Title: LOC100792044, M20_dimer domain-containing protein, Glycine max [I1MCX3]

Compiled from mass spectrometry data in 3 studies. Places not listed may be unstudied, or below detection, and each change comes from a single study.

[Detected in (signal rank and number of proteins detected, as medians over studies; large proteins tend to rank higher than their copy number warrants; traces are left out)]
• root	#3300 of 5500 (1 study)
• leaf	#3700 of 7200 (1 study)
• alternative protein food	#3000 of 4300 (1 study)